**Left atrium of male C57BL/6J mice: 20-month-old versus 3-month-old**

Hearts from young (3 months) and old (20 months) male C57BL/6J mice were perfused with cold saline and dissected into regions, and the left atrium was profiled by label-free data-independent acquisition proteomics. The comparison shows which atrial proteins differ between old and young animals. Mice of this strain are usually considered aged at around 18 to 24 months.

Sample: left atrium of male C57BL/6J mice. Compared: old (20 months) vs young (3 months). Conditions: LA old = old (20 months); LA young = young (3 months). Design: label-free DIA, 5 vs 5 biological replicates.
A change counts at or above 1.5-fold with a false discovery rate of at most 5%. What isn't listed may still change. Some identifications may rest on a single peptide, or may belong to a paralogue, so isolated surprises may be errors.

Of 5238 proteins tested, 15 were higher and 7 lower in “LA old” than in “LA young”.

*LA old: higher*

| Gene name | Accession | Name | Fold change | Consistent replicates | q |
| --- | --- | --- | --- | --- | --- |
| A1bg | Q19LI2 | Alpha-1B-glycoprotein | 33-fold | 5/5 | 0.0002 |
| Pamr1 | Q8BU25 | Inactive serine protease PAMR1 | 2.8-fold | 5/5 | 0.03 |
| Nckap1l | Q8K1X4 | Nck-associated protein 1-like | 2.5-fold | 5/5 | 0.05 |
| Ppt1 | O88531 | Palmitoyl-protein thioesterase 1 | 2.3-fold | 5/5 | 0.0004 |
| Ptpn6 | P29351 | Tyrosine-protein phosphatase non-receptor type 6 | 2.3-fold | 5/5 | 0.008 |
| Ftl1 | P29391 | Ferritin light chain 1 | 2.2-fold | 5/5 | 0.03 |
| Akr1c13 | Q8VC28 | Aldo-keto reductase family 1 member C13 | 2-fold | 5/5 | 0.0004 |
| Ifi204 | P0DOV2 | Interferon-activable protein 204 | 1.9-fold | 5/5 | 0.008 |
| Col6a2 | Q02788 | Collagen alpha-2(VI) chain | 1.7-fold | 5/5 | 0.04 |
| Ifi205a | Q8CGE8 | Interferon-activable protein 205-A | 1.7-fold | 5/5 | 0.01 |
| Abat | P61922 | 4-aminobutyrate aminotransferase, mitochondrial | 1.7-fold | 5/5 | 0.03 |
| Acsl6 | Q91WC3 | Long-chain-fatty-acid--CoA ligase 6 | 1.7-fold | 5/5 | 0.04 |
| Col6a1 | Q04857 | Collagen alpha-1(VI) chain | 1.7-fold | 5/5 | 0.05 |
| Capg | P24452 | Macrophage-capping protein | 1.6-fold | 5/5 | 0.04 |
| Asah1 | Q9WV54 | Acid ceramidase | 1.5-fold | 5/5 | 0.03 |

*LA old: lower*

| Gene | Protein id | Description | Fold change | Consistent replicates | q |
| --- | --- | --- | --- | --- | --- |
| Mug1 | P28665 | Murinoglobulin-1 | 3.5-fold | 5/5 | 0.04 |
| H1-5 | P43276 | Histone H1.5 | 2.1-fold | 5/5 | 0.01 |
| Cenpa | O35216 | Histone H3-like centromeric protein A | 1.9-fold | 4/4 | 0.03 |
| Rsrp1 | Q3UC65 | Arginine/serine-rich protein 1 | 1.9-fold | 5/5 | 0.04 |
| Ide | Q9JHR7 | Insulin-degrading enzyme | 1.9-fold | 5/5 | 0.0002 |
| Tmem35a | Q9D328 | Novel acetylcholine receptor chaperone | 1.9-fold | 5/5 | 0.05 |
| Hmgb3 | O54879 | High mobility group protein B3 | 1.7-fold | 5/5 | 0.04 |

Several lysosomal enzymes (palmitoyl-protein thioesterase 1, acid ceramidase), the interferon-inducible proteins Ifi204 and Ifi205a, and collagen VI chains are higher in old atria, while histone H1.5, CENP-A and HMGB3 are lower. Ferritin light chain 1 is also higher in old atria. Alpha-1B-glycoprotein and murinoglobulin-1 are plasma proteins whose levels in mouse blood change with age, so their shifts may partly reflect blood remaining in the tissue despite perfusion.